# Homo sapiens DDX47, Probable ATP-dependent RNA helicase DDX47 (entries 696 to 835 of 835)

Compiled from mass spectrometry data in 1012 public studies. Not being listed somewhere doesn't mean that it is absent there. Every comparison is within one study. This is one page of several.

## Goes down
- human iPSC-derived cells carrying doxycycline-inducible NGN2, cultured feeder-free; day 14 of neuronal induction vs undifferentiated iPSCs: 3.4x (n=3)
- human iPSC-derived cardiomyocytes; day 60 vs day 5 of maturation, wild type: 4.2x (n=3)
- human iPSC-derived cardiomyocytes; day 60 vs day 5 of maturation, cTnC D65A mutant: 3x (n=3)
- human iPSC-derived endothelial cells vs human induced pluripotent stem cells; iPSC-derived endothelial cells (day 21) vs undifferentiated iPSCs: 5.4x (n=3)
- human induced pluripotent stem cells differentiated into keratinocytes in culture; day 17 of differentiation vs day 0: 3x (n=5)
- human KOLF2.1J iPSCs differentiated into neurons in culture; day 7 of neuronal differentiation vs undifferentiated iPSCs: 3.4x (n=5)
- human KOLF2.1J iPSCs differentiated into neurons in culture; day 10 of neuronal differentiation vs undifferentiated iPSCs: 4.6x (n=5)
- human KOLF2.1J iPSCs differentiated into neurons in culture; day 14 of neuronal differentiation vs undifferentiated iPSCs: 6.3x (n=5)
- human KOLF2.1J iPSCs differentiated into neurons in culture; day 21 of neuronal differentiation vs undifferentiated iPSCs: 5.5x (n=5)
- human KOLF2.1J iPSCs differentiated into neurons in culture; day 28 of neuronal differentiation vs undifferentiated iPSCs: 6.6x (n=5)
- human Ff-I01 iPSCs differentiated into hepatocyte-like cells in 2D culture; day 13 of differentiation vs day 0 iPSCs: 1.6x (n=3)
- human Ff-I01 iPSCs differentiated into hepatocyte-like cells in 2D culture; day 17 of differentiation vs day 0 iPSCs: 2.4x (n=2)
- human Ff-I01 iPSCs differentiated into hepatocyte-like cells in 2D culture; day 21 of differentiation vs day 0 iPSCs: 2.1x (n=3)
- human jejunal enteroids derived from adult stem cells; apical-out suspension culture vs Matrigel culture, both in differentiation medium for 6 days: 3.6x (n=4)
- human K562 cells with SNORD127 gene inactivated; PMA vs untreated, in SNORD127-inactivated cells: 2x (n=3)
- human K562 cells with SNORD91A gene inactivated; PMA vs untreated, in SNORD91A-inactivated cells: 1.6x (n=4)
- lysosomes isolated by Lyso-IP from human K562 CRISPRi cells (total lysosomal extract); ATP6V1E1 knockdown vs non-targeting control: 2.7x (n=3)
- human LNCaP prostate cancer cells vs human RWPE-1 benign prostate epithelial cells; LNCaP prostate cancer cells vs benign RWPE-1 cells, both in MEM: 2x (n=3)
- human LNCaP cells grown in charcoal-stripped serum medium; 10 nM R1881 vs ethanol vehicle: 2x (n=3)
- human LUHMES cells differentiated towards neurons in culture; day 15 of differentiation vs day 0, wild type: 5.9x (n=3)
- human MCF10A cells; TGF-β1 (10 days) vs untreated: 1.7x (n=2)
- human MCF7 breast cancer cells; long-term estrogen-deprived (LTED) vs parental, both serum-starved and unstimulated: 1.9x (n=3)
- human MCF7 breast cancer cells; long-term estrogen-deprived (LTED) cells in their own estrogen-free medium vs parental cells in normal medium: 2x (n=3)
- human MCF7 breast cancer cells; long-term estrogen deprivation vs parental regular medium: 2.1x (n=3)
- human MDA-MB-231 breast cancer cells; palbociclib (7 days) vs DMSO, in serum-containing medium: 2.3x (n=2)
- human MDA-MB-231 breast cancer cells; palbociclib (7 days) vs DMSO, serum-free medium for the last 24 h: 1.9x (n=3)
- human MDA-MB-231 triple-negative breast cancer cells; radioresistant vs parental (radiosensitive): 1.7x (n=3)
- neural progenitor cells differentiated from human induced pluripotent stem cells vs human induced pluripotent stem cells; neural progenitor cells vs pluripotent stem cells: 1.6x (n=6)
- 3D neural stem cell spheroids derived from human SBAD2 iPSCs by neural induction vs human SBAD2 induced pluripotent stem cells; day 21 neural stem cells vs day 0 iPSCs: 2.7x (n=5)
- human high-grade serous ovarian cancer cells; MEK inhibitor (72 h) vs DMSO: 1.9x (n=3)
- human PaTu-8902 pancreatic cancer cells; 500 nM brequinar (7 days) vs DMSO: 1.4x (n=3)
- human PaTu-8902 pancreatic cancer cells; 5 uM brequinar (7 days) vs DMSO: 2x (n=3)
- human PaTu-8988T pancreatic cancer cells; 5 uM brequinar (24 h) vs DMSO: 1.3x (n=3)
- human PC3 prostate cancer cells vs human RWPE-1 benign prostate epithelial cells; PC3 prostate cancer cells vs benign RWPE-1 cells, both in MEM: 2.4x (n=3)
- human ReNcell neural stem cells differentiated into neurons; day 3 vs day 0 of neuronal induction, 2D culture: 2.7x (n=2)
- human ReNcell neural stem cells differentiated into neurons; day 8 vs day 0 of neuronal induction, 2D culture: 3.1x (n=2)
- human ReNcell neural stem cells differentiated into neurons; day 18 vs day 0 of neuronal induction, 2D culture: 2.5x (n=2)
- human ReNcell neural stem cells differentiated into neurons; day 3 vs day 0 of neuronal induction, 3D culture: 1.9x (n=2)
- human ReNcell neural stem cells differentiated into neurons; day 8 vs day 0 of neuronal induction, 3D culture: 1.5x (n=2)
- human SEM B-cell acute lymphoblastic leukemia cells carrying an auxin-inducible degron on CTCF; CTCF degradation by IAA (48 h) vs untreated: 1.4x (n=3)
- human SH-SY5Y neuroblastoma cells; retinoic acid (7 days) vs vehicle: 2.4x (n=3)
- human SH-SY5Y neuroblastoma cells; differentiated vs undifferentiated, wild type: 1.8x (n=3)
- human SH-SY5Y neuroblastoma cells; FT671 vs DMSO, undifferentiated: 1.7x (n=3)
- human SH-SY5Y neuroblastoma cells; retinoic acid then retinoic acid plus TPA in 10% FBS for 6 days vs undifferentiated: 1.7x (n=3)
- human SH-SY5Y neuroblastoma cells; retinoic acid in 3% FBS for 6 days vs undifferentiated: 1.7x (n=3)
- human SH-SY5Y neuroblastoma cells; retinoic acid then retinoic acid plus TPA in 3% FBS for 6 days vs undifferentiated: 2.2x (n=3)
- human pluripotent stem cells differentiating into cerebral organoids; 8 days vs 0 min of differentiation: 1.4x (n=4)
- PMA-differentiated human THP-1 macrophages vs human THP-1 cells; PMA-differentiated M0 macrophages vs undifferentiated THP-1 monocytes: 2.2x (n=3)
- human WaGa Merkel cell carcinoma cells; TA shRNA knockdown vs wild type (10 days): 1.5x (n=3)
- human WI-38 fibroblast cells; aging vs control: 2.1x

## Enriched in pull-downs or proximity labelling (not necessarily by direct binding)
- streptavidin pull-downs of biotinylated ubiquitin probes from human cell lysate; Ub-ADPr probe pull-down vs Ub75 control probe, without H2O2: quantified only in Ub-ADPr no H2O2 (n=3)
- streptavidin pull-downs from human cultured cells expressing BirA*-Flag fusions; PHB2-BirA*-Flag pull-down vs BirA*-Flag alone: 3.1x (n=3)
- streptavidin bead pull-downs from lysates of differentiated human KM571 muscle cells; LNA phosphorothioate SSO pull-down vs beads alone: quantified only in LNA SSO (n=3)
- anti-HA pull-downs from formaldehyde-crosslinked human HAP1 cells; SRBD1-HA pull-down vs parental cells without HA tag: 5.1x (n=4)
- GFP-TRAP pull-downs from human HCT116 OsTIR cells; YFP-STAG2 exon 32 included pull-down vs untransfected mock pull-down: quantified only in STAG2 ex32+ (n=3)
- GFP-TRAP pull-downs from human HCT116 OsTIR cells; YFP-STAG2 exon 32 deleted pull-down vs untransfected mock pull-down: quantified only in STAG2 ex32 delta (n=3)
- anti-DDX5 immunoprecipitates from human HCT116 cells; DDX5 IP vs IgG IP, mock-infected: quantified only in Mock DDX5 (n=2)
- anti-DDX5 immunoprecipitates from human HCT116 cells; DDX5 IP vs IgG IP, SINV-infected: quantified only in SINV DDX5 (n=3)
- anti-GFP pull-downs from human HCT116 cells; RPS3A-GFP pull-down vs untagged control: 2.5x (n=3)
- streptavidin pull-downs from human HCT116 cells; RPN11-tag pull-down vs untagged wild-type control, both crosslinked: 2.1x (n=2)
- nascent DNA iPOND pull-downs from human HCT116 cells; EdU-biotin nascent DNA pull-down vs no biotin-azide control: quantified only in untreated (n=3)
- anti-GFP pull-downs from human HEK293 cells expressing ZCCHC4-GFP vs anti-GFP pull-downs from human HEK293 cells expressing GFP; ZCCHC4-GFP pull-down vs GFP alone: 3.3x (n=6)
- StrepTactin pull-downs from human HEK293 Flp-In T-REx cells; G73,74A FUBI-eS30-StHA pull-down vs HASt-GFP pull-down: quantified only in G73,74A mutant (n=3)
- StrepTactin pull-downs from human HEK293 Flp-In T-REx cells; G74V FUBI-eS30-StHA pull-down vs HASt-GFP pull-down: quantified only in G74V mutant (n=3)
- tandem affinity purifications from human HEK Flp-In cells; INTS13 C-terminal deletion pull-down vs GFP control, normal growth: quantified only in INTS13 normal (n=4)
- anti-FLAG pull-downs from human Flp-In T-REx HEK-293 cells expressing BirA-FLAG-GATAD1; wild-type GATAD1 pull-down vs non-induced control: 2.1x (n=3)
- anti-FLAG pull-downs from human Flp-In T-REx HEK-293 cells expressing BirA-FLAG-GATAD1; GATAD1 S102P pull-down vs non-induced control: 2.3x (n=3)
- anti-FLAG pull-downs from human Flp-In T-REx HEK-293 cells expressing BirA-FLAG-GATAD1; GATAD1 S102A pull-down vs non-induced control: 2.1x (n=3)
- pull-downs with recombinant AMP-Rlig1 from lysates of human HEK293 Rlig1-knockout cells vs pull-downs with beads alone from lysates of human HEK293 Rlig1-knockout cells; AMP-Rlig1 pull-down vs bead control, unstressed cells: 5.7x (n=3)
- pull-downs with recombinant AMP-Rlig1 from lysates of human HEK293 Rlig1-knockout cells vs pull-downs with beads alone from lysates of human HEK293 Rlig1-knockout cells; AMP-Rlig1 pull-down vs bead control, menadione-treated cells: 3.9x (n=3)
- acyl-biotin exchange streptavidin pull-downs from human HEK293 cells; hydroxylamine-treated (S-palmitoylated protein enrichment) vs no hydroxylamine control: quantified only in hydroxylamine (n=4)
- anti-Flag pull-downs from human HEK293 cells stably expressing Flag vector or Flag-GNL3; Flag-GNL3 pull-down vs Flag vector control pull-down: 14x (n=3)
- anti-FLAG pull-downs from human HEK293T cells; 3xFLAG-PDCD11 pull-down vs empty FLAG vector, with non-targeting siRNA: 2.3x (n=3)
- BioID proximity-labeling samples from human HEK293T cells; DDX21 wild-type BioID vs GFP BioID control: 4.1x (n=3)
- anti-GFP chromatin pull-downs from human HEK293T cells with doxycycline-induced GFP-tagged protein; ZBTB11-GFP pull-down vs GFP alone: quantified only in ZBTB11-GFP (n=2)
- anti-GFP chromatin pull-downs from human HEK293T cells with doxycycline-induced GFP-tagged protein; ZBTB7A-GFP pull-down vs GFP alone: quantified only in ZBTB7A-GFP (n=2)
- anti-FLAG pull-downs from human HEK293T cells transfected with N-terminal Strep-Flag-tagged constructs; CEP70 CC1-2 fragment pull-down vs RAF1 control pull-down: 34x (n=6)
- anti-FLAG pull-downs from human HEK293T cells; Flag-YTHDC1 pull-down vs empty vector pull-down: 4x (n=3)
- anti-His magnetic bead pull-downs from lysates of human Huh7 cells; His-VHHp62 pull-down vs beads without VHHp62: 2.5x (n=3)
- anti-HA pull-downs from human Huh7.5 hepatoma cells; HA-tagged IGF2BP2 pull-down vs empty-vector control pull-down, mock-infected: quantified only in IGF2BP2 mock (n=5)
- anti-HA pull-downs from human Huh7.5 hepatoma cells; HA-tagged IGF2BP2 pull-down vs empty-vector control pull-down, Zika virus-infected: quantified only in IGF2BP2 ZIKV (n=5)
- anti-FLAG pull-downs from human umbilical vein endothelial cells (HUVECs) transduced with adenovirus; FLAG-TAZ S89A pull-down vs GFP control pull-down: 2.4x (n=3)
- anti-AATF immunoprecipitates from human KMS-27 multiple myeloma cells vs anti-IgG immunoprecipitates from human KMS-27 multiple myeloma cells; AATF pull-down vs normal IgG control: quantified only in AATF IP (n=4)
- StcE E447D mucin pull-downs from human OVCAR-3 ovarian cancer cell lysate vs human OVCAR-3 ovarian cancer cell lysate; StcE E447D pull-down vs unenriched lysate: 11x (n=3)
- streptavidin pull-downs from patient-derived glioblastoma culture U3017MG; surface-biotinylated capture vs control capture, hypoxia: quantified only in Surface hypoxia (n=3)
- BioID proximity-labelled proteins from human T-REx HEK293 cells; Env BioID vs negative control: 3x (n=4)
- BioID proximity-labelled proteins from human T-REx HEK293 cells; NS4B BioID vs negative control: 4.3x (n=4)
- Ni-NTA pull-downs of RNF4-TULIP2 constructs from human U2OS cells; RNF4-TULIP2 pull-down vs RNF4-TULIP2-ΔGG pull-down: quantified only in RNF4-TULIP2 (n=2)
- GFP-Trap pull-downs from human U2OS cells with doxycycline-inducible GFP-FAM111 constructs; GFP-FAM111A wild type with doxycycline vs no doxycycline: 5.4x (n=3)
- anti-telomere-factor ChIP pull-downs of crosslinked chromatin from human U2OS cells; TRF2 ChIP vs IgG ChIP: 3x (n=4)
- streptavidin pull-downs from human U87MG glioma cells; surface-biotinylated capture vs control capture, normoxia: 4.5x (n=3)
- streptavidin pull-downs from human U87MG glioma cells; endocytosed biotinylated capture vs control capture, normoxia: 3.7x (n=3)
- anti-ARID1A co-immunoprecipitations from human UROtsa urothelial cells; ARID1A antibody pull-down vs IgG control: 4.9x (n=3)

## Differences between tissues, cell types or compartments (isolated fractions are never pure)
- Homo sapiens; embryonal carcinoma cells vs foreskin fibroblasts: quantified only in EC cells (n=3)
- Homo sapiens A549 cells; late vs early endosomes, infected without amphotericin B: 1.8x lower (n=3)
- Homo sapiens; primary adipocytes vs stromal vascular fraction: 2.4x lower (n=7)
- Homo sapiens; cancer-associated fibroblasts vs cancer cell lines: 2.8x lower (n=3)
- Homo sapiens CD4+ T cells; nucleus vs cytosol, resting cells: 4.9x higher (n=3)
- Homo sapiens cultured cells; nucleus vs cytoplasm in mock-infected cells: 120x higher (n=4)
- Homo sapiens; embryonic stem cells vs foreskin fibroblasts: quantified only in hESCs (n=3)
- laser-microdissected epithelial cells from human fallopian tube lesions and high-grade serous carcinoma; FOXJ1-positive vs FOXJ1-negative epithelium: 1.6x lower (n=25)
- Homo sapiens; fibroblasts vs iPSCs: 1.7x lower (n=3)
- Homo sapiens; foreskin fibroblasts vs H9 embryonic stem cells: 1.4x lower (n=3)
- Homo sapiens foreskin fibroblasts; nuclear vs cytoplasmic fraction, mock-infected: 24x higher (n=3)
- Homo sapiens; HCT116 vs HCT15 cells, both with BSA vehicle: 1.5x higher (n=6)
- Homo sapiens HEK293F cells; nuclear fraction vs cytoplasmic fraction: 8.8x higher (n=4)
- human HEK293T cells expressing cleavable epitope-tagged REEP5; microsomes vs cell lysate: 1.8x higher (n=3)
- Homo sapiens; HLE cells vs PH5CH hepatocytes: 1.6x higher (n=3)
- Homo sapiens; Huh-7 Lunet hepatoma cells vs HEK293 cells: 1.5x lower (n=4)
- Homo sapiens; HUVECs vs iPSCs: 5x lower (n=3)
- Homo sapiens; hiPS cells vs HEK293 cells, both carrying inducible KRAB-dCas9: 2.1x lower (n=3)
- Homo sapiens; KURAMOCHI vs OVSAHO cells: 2.6x lower (n=6)
- Homo sapiens; KURAMOCHI vs NIHOVCAR3 cells: 4.2x lower (n=6)
- Homo sapiens; KURAMOCHI vs CAOV3 cells: 3.6x lower (n=6)
- sorted cells of the IDH1-mutant astrocytoma-derived line LGG275 after growth factor withdrawal; CD44-negative GLAST-negative oligodendrocyte-like cells vs CD44-positive GLAST-positive astrocyte-like cells: 2x higher (n=3)
- Homo sapiens; liver sinusoidal endothelial cells vs hepatocytes: 5.1x higher (n=3)
- Homo sapiens; MCF-7 vs HEK293 cells: 1.9x lower (n=3)
- extracellular vesicles from human MDA-MB-231 breast cancer cells; MoVes vs small EVs: 2.8x lower (n=3)
- human neural stem cells; nucleus vs whole cell input: 2.3x higher (n=4)
- human neural stem cells; nucleus vs cytosol: 1.8x higher (n=4)
- Homo sapiens; hSYN1::dTomato+ neurons vs SOX2::EGFP+ progenitors at day 40: 1.7x lower (n=3)
- Homo sapiens; RKO cells vs iPSCs: 1.7x higher (n=3)
- Homo sapiens; SCC-25 cells vs HSC-6 cells: 2.2x lower (n=3)
- Homo sapiens; skull vs pelvis: 1.5x lower (n=15)
- Homo sapiens; fibroblast-like synoviocytes vs mesenchymal stromal cells: 4.4x lower (n=5)

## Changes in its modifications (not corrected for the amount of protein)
- S14 phosphorylation (Q9H0S4): human 59M ovarian cancer cells; carboplatin vs untreated, control siRNA: 2.5x higher (n=4)
- S14 phosphorylation (Q9H0S4): human 59M ovarian cancer cells; CT45 siRNA vs control siRNA, untreated: 2.3x higher (n=4)
- S14 phosphorylation (Q9H0S4): human 59M ovarian cancer cells; CT45 siRNA vs control siRNA, carboplatin: 1.9x higher (n=4)
- S14 phosphorylation (Q9H0S4): human OVCAR5 ovarian cancer cells; cisplatin for 24 h vs untreated, V5 control cells: quantified only in V5 cisplatin 24h (n=4)
- S14 phosphorylation (Q9H0S4): human OVCAR5 ovarian cancer cells; cisplatin for 24 h vs untreated, V5-CT45 cells: 1.7x higher (n=4)
- S14 phosphorylation (Q9H0S4): human U2OS osteosarcoma cells; ionizing irradiation vs untreated, urea lysis: 35x higher (n=3)
- S14 phosphorylation (Q9H0S4): human U2OS osteosarcoma cells; ionizing irradiation vs untreated, RNA-Bee lysis: 27x higher (n=3)
- S424 phosphorylation (Q9H0S4): human PANC-1 pancreatic carcinoma cells; vvDD-IL2 vaccinia virus infection vs mock: 1.6x higher (n=4)
- S9 phosphorylation (Q9H0S4): human 59M ovarian cancer cells; CT45 siRNA vs control siRNA, carboplatin: 2.2x higher (n=4)
- S9 phosphorylation (Q9H0S4): human A549-ACE2 cells; SARS-CoV-2 infection (24 h) vs mock: 7x higher (n=3)
- S9 phosphorylation (Q9H0S4): human OVCAR5 ovarian cancer cells; cisplatin for 24 h vs untreated, V5 control cells: 1.7x higher (n=4)
- S9 phosphorylation (Q9H0S4): human PANC-1 pancreatic carcinoma cells; vvDD-IL2 vaccinia virus infection vs mock: 1.4x higher (n=4)
- S9 phosphorylation (Q9H0S4): human U2OS osteosarcoma cells; ionizing irradiation vs untreated, urea lysis: 1.8x higher (n=3)
- S9 phosphorylation (Q9H0S4): human U2OS osteosarcoma cells; ionizing irradiation vs untreated, RNA-Bee lysis: 1.5x higher (n=3)
- T149 phosphorylation (Q9H0S4): human pancreatic ductal adenocarcinoma cells; copanlisib plus subasumstat (24 h) vs vehicle control (24 h): 1.5x lower (n=3)